Felis catus GALM (Aldose 1-epimerase) [A0ABI7YSR3]

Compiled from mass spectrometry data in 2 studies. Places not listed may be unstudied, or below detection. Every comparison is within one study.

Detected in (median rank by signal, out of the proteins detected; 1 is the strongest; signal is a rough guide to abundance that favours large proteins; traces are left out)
  renal medulla	rank 550 of 2400 (1 study)
  renal cortex	rank 700 of 2600 (1 study)
  oocytes	rank 2200 of 3200 (1 study)